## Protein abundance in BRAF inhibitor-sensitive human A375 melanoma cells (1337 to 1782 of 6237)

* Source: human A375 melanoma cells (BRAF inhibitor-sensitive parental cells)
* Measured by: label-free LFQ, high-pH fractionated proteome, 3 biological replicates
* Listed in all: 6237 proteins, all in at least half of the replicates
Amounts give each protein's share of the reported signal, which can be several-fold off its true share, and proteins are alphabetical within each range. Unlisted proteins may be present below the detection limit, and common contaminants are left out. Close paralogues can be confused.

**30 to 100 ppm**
gene,protein id
AAAS,Q9NRG9
AATF,Q9NY61
ABHD10,Q9NUJ1
ABR,Q12979
ACAA2,P42765
ACO2,Q99798
ADD1,P35611
ADI1,Q9BV57
ADNP,Q9H2P0
AGFG1,P52594
AGK,Q53H12
AHCYL1/AHCYL2,O43865
AKR1C3,P42330
AKR7A2,O43488
ANAPC7,Q9UJX3
ANKFY1,Q9P2R3
ANKRD17,O75179
ANKRD28,O15084
ANXA4,P09525
ANXA7,P20073
AP2M1,Q96CW1
AP3D1,O14617
AP3M1,Q9Y2T2
APEH,P13798
ARFGAP1,Q8N6T3
ARHGAP12,Q8IWW6
ARID1A,O14497
ARL8A,Q96BM9
ARMC6,Q6NXE6
ARPC1B,O15143
ATAD1,Q8NBU5
ATAD2,Q6PL18
ATG3,Q9NT62
ATP5ME,P56385
ATP5PF,P18859
ATP6V1C1,P21283
ATXN10,Q9UBB4
B2M,P61769
BAX,Q07812
BCAS2,O75934
BCAT1,P54687
BCAT2,O15382
BID,P55957
BLM,P54132
BMS1,Q14692
BRCC3,P46736
BRD4,O60885
BTAF1,O14981
C12orf57,Q99622
CALB2,P22676
CALD1,Q05682
CAMK2D,Q13557
CAV1,Q03135
CAVIN3,Q969G5
CCDC124,Q96CT7
CCDC47,Q96A33
CD59,P13987
CD63,P08962
CDC123,O75794
CDC73,Q6P1J9
CDK11B,P21127
CDK4,P11802
CDK7,P50613
CHAMP1,Q96JM3
CHD1,O14646
CLPX,O76031
CNN2,Q99439
CNP,P09543
COASY,Q13057
COG5,Q9UP83
COPG2,Q9UBF2
COPS6,Q7L5N1
COPS8,Q99627
CORO1B,Q9BR76
CORO7,P57737
COX6A1,P12074
COX6B1,P14854
CPSF1,Q10570
CPSF3,Q9UKF6
CPSF7,Q8N684
CRIP2,P52943
CRNKL1,Q9BZJ0
CRTAP,O75718
CSK,P41240
CSNK1A1,P48729
CSTF1,Q05048
CSTF3,Q12996
CTAG1A,P78358
CTBP1,Q13363
CTBP2,P56545
CTNNBL1,Q8WYA6
CTR9,Q6PD62
CTSB,P07858
CUL4A,Q13619
CUTA,O60888
CWF19L1,Q69YN2
CYC1,P08574
CZIB,Q9NWV4
DBN1,Q16643
DCAF13,Q9NV06
DECR1,Q16698
DHFR,P00374
DHPS,P49366
DHX16,O60231
DHX36,Q9H2U1
DIDO1,Q9BTC0
DNAAF5,Q86Y56
DNAJB11,Q9UBS4
DNAJC13,O75165
DNPEP,Q9ULA0
DOCK7,Q96N67
DPM1,O60762
EDC3,Q96F86
EHD2,Q9NZN4
EIF1AX/EIF1AY,P47813
EIF2B3,Q9NR50
EIF3J,O75822
EIF4A2,Q14240
ELP2,Q6IA86
ENSA,O43768
ENSP00000230340_p.E103K,ENSP00000230340_p.E103K
ENSP00000262124_p.T342N,ENSP00000262124_p.T342N
ENSP00000343635_p.D172E,ENSP00000343635_p.D172E
ENSP00000358159_p.L146F,ENSP00000358159_p.L146F
ENSP00000401155_p.S105P,ENSP00000401155_p.S105P
ENSP00000413572_p.R169K,ENSP00000413572_p.R169K
EPS15L1,Q9UBC2
ERLIN2,O94905
ESF1,Q9H501
ETHE1,O95571
EXOC4,Q96A65
EXOSC10,Q01780
EXOSC4,Q9NPD3
F8W031,F8W031
FAF1,Q9UNN5
FAF2,Q96CS3
FAH,P16930
FAM91A1,Q658Y4
FAM98B,Q52LJ0
FERMT1,Q9BQL6
FIP1L1,Q6UN15
FOXK1,P85037
FTO,Q9C0B1
GAA,ENSP00000374665_p.R223H
GAK,O14976
GALNT2,Q10471
GAR1,Q9NY12
GATAD2A,Q86YP4
GATAD2B,Q8WXI9
GBA1,P04062
GCLM,P48507
GDA,Q9Y2T3
GEMIN4,P57678
GFPT2,O94808
GFUS,Q13630
GGCT,O75223
GIGYF2,Q6Y7W6
GLOD4,Q9HC38
GNA11,P29992
GNG12,Q9UBI6
GNL2,Q13823
GNL3L,Q9NVN8
GSR,P00390
GSTK1,Q9Y2Q3
GSTM1,P09488
GSTM3,P21266
GTF2F1,P35269
GTF2F2,P13984
H1-10,Q92522
HGH1,Q9BTY7
HGS,O14964
HLA-DRB1,P01911
HMGA2,P52926
HMGB3,O15347
HNRNPH2,P55795
HSDL2,Q6YN16
HSPA14,Q0VDF9
ICAM1,P05362
IGFBP3,P17936
IK,Q13123
ILK,Q13418
ILKAP,Q9H0C8
INPP5F,Q9Y2H2
INTS12,Q96CB8
INTS7,Q9NVH2
IQGAP3,Q86VI3
ISOC1,Q96CN7
ITCH,Q96J02
ITGA2,P17301
ITGA3,P26006
ITGA6,P23229
KLC1,Q07866
L1CAM,P32004
LACTB2,Q53H82
LAMP1,P11279
LARP4,Q71RC2
LAS1L,Q9Y4W2
LCN2,P80188
LEO1,Q8WVC0
LSM2,Q9Y333
LSM4,Q9Y4Z0
LUC7L3,O95232
LYAR,Q9NX58
LYPLAL1,Q5VWZ2
MAD2L1,Q13257
MAGEA10,P43363
MAN2B1,O00754
MAP1S,Q66K74
MAP7D3,Q8IWC1
MCCC2,Q9HCC0
MDC1,Q14676
ME1,P48163
ME2,P23368
MEPCE,Q7L2J0
METAP1,P53582
MGLL,Q99685
MOCOS,Q96EN8
MOV10,Q9HCE1
MPHOSPH10,O00566
MRPL50,Q8N5N7
MRPS22,P82650
MRPS7,Q9Y2R9
MTCH2,Q9Y6C9
MTMR1,Q13613
MYDGF,Q969H8
NAA25,Q14CX7
NDRG3,Q9UGV2
NDUFA10,O95299
NDUFA12,Q9UI09
NDUFA13,Q9P0J0
NDUFA6,P56556
NDUFB10,O96000
NDUFB9,Q9Y6M9
NDUFV2,P19404
NENF,Q9UMX5
NFKB1,P19838
NHERF1,O14745
NHLRC2,Q8NBF2
NIFK,Q9BYG3
NIPSNAP1,Q9BPW8
NKRF,O15226
NMD3,Q96D46
NNT,Q13423
NOC4L,Q9BVI4
NOL10,Q9BSC4
NOL9,Q5SY16
NOP10,Q9NPE3
NOP53,Q9NZM5
NRBP1,Q9UHY1
NT5E,P21589
NUBP2,Q9Y5Y2
NUCB1,Q02818
NUP153,P49790
NUP160,Q12769
NUP37,Q8NFH4
NUP54,Q7Z3B4
OGFR,Q9NZT2
OSBP,P22059
OSBPL9,Q96SU4
P3H1,Q32P28
P4HA2,O15460
PABPN1,Q86U42
PAIP1,Q9H074
PAPOLA,P51003
PBDC1,Q9BVG4
PBK,Q96KB5
PBRM1,Q86U86
PCYOX1,Q9UHG3
PDCD11,Q14690
PDE1C,Q14123
PDHA1,P08559
PDLIM4,P50479
PDP1,Q9P0J1
PELP1,Q8IZL8
PEPD,P12955
PFKL,P17858
PIN1,Q13526
PIN4,Q9Y237
PIR,O00625
PITRM1,Q5JRX3
PLIN2,Q99541
PML,P29590
PMM2,O15305
POLD1,P28340
POLR1C,O15160
POLR3A,O14802
POLR3C,Q9BUI4
POLR3E,Q9NVU0
PPA2,Q9H2U2
PPAN,Q9NQ55
PPIF,P30405
PPM1F,P49593
PPP1CC,P36873
PPP1R12A,O14974
PPP1R8,Q12972
PPP2R1B,P30154
PPP3R1,P63098
PPP6R3,Q5H9R7
PRKACA,P17612
PRKAG1,P54619
PRMT3,O60678
PRPF3,O43395
PRPF40A,O75400
PRPS2,P11908
PRPSAP2,O60256
PRRC1,Q96M27
PRRC2A,P48634
PSMB8,P28062
PSME4,Q14997
PSMG1,O95456
PTBP3,O95758
PTCD1,O75127
PTMA,P06454
PTPA,Q15257
PTPN1,P18031
PTPN12,Q05209
PTPN23,Q9H3S7
PTRHD1,Q6GMV3
PUM1,Q14671
PURA,Q00577
RAB3GAP2,Q9H2M9
RABGGTB,P53611
RAD50,Q92878
RALA,P11233
RBM12B,Q8IXT5
RBM25,P49756
RBM4B,Q9BQ04
RER1,O15258
RFC2,P35250
RFC3,P40938
RNF20,Q5VTR2
RNPS1,Q15287
RPF2,Q9H7B2
RPL37A,P61513
RPL7L1,Q6DKI1
RPP30,P78346
RPRD2,Q5VT52
RRP15,Q9Y3B9
RSU1,Q15404
S100A4,P26447
SAFB,Q15424
SAMM50,Q9Y512
SCAF8,Q9UPN6
SCCPDH,Q8NBX0
SCFD1,Q8WVM8
SCO1,O75880
SEC22B,O75396
SEC23A,Q15436
SEPHS1,P49903
SERPINB1,P30740
SERPINB8,P50452
SF3B4,Q15427
SFN,P31947
SFXN3,Q9BWM7
SGTA,O43765
SH3GL1,Q99961
SHMT1,P34896
SKIC2,Q15477
SKIC3,Q6PGP7
SKP1,P63208
SLC1A5,Q15758
SLK,Q9H2G2
SLTM,Q9NWH9
SMARCD1,Q96GM5
SMN1,Q16637
SNRPB2,P08579
SNX27,Q96L92
SNX3,O60493
SNX5,Q9Y5X3
SNX9,Q9Y5X1
SPAG9,O60271
SPARC,P09486
SPATS2L,Q9NUQ6
SRPRA,P08240
SRSF11,Q05519
SRSF2,Q01130
STAU2,Q9NUL3
STRN,O43815
STUB1,Q9UNE7
SUCLG1,P53597
SUMF2,Q8NBJ7
SUMO1,P63165
SYAP1,Q96A49
SYNM,O15061
TBCD,Q9BTW9
TBL1XR1,Q9BZK7
TBRG4,Q969Z0
TELO2,Q9Y4R8
TEX10,Q9NXF1
TGFBI,Q15582
THOP1,P52888
TICAM2/TMED7,Q86XR7
TIMM44,O43615
TIMP3,P35625
TJP2,Q9UDY2
TKFC,Q3LXA3
TMED2,Q15363
TMEM263,Q8WUH6
TMEM33,P57088
TMEM43,Q9BTV4
TMOD3,Q9NYL9
TNKS1BP1,Q9C0C2
TNPO2,O14787
TOP1,P11387
TRA2A,Q13595
TRMT1,Q9NXH9
TRMT6,Q9UJA5
TSFM,P43897
TSNAX,Q99598
TST,Q16762
TTC1,Q99614
TTI1,O43156
TXNL4A,P83876
UBA3,Q8TBC4
UBE2L6,O14933
UBE3A,Q05086
UBE4A,Q14139
UBE4B,O95155
UBLCP1,Q8WVY7
UBR5,O95071
UNC45A,Q9H3U1
USP15,Q9Y4E8
USP39,Q53GS9
USP9X,Q93008
UTP15,Q8TED0
UTP18,Q9Y5J1
UTP4,Q969X6
UTP6,Q9NYH9
VEZF1,Q14119
VPS18,Q9P253
VPS45,Q9NRW7
VPS4A,Q9UN37
WBP2,Q969T9
WDR26,Q9H7D7
WDR5,P61964
WDR6,Q9NNW5
WDR74,Q6RFH5
WDR75,Q8IWA0
YKT6,O15498
YLPM1,P49750
ZC3H14,Q6PJT7
ZFR,Q96KR1
ZNF326,Q5BKZ1
ZNF598,Q86UK7
ZNRD2,O60232
ZW10,O43264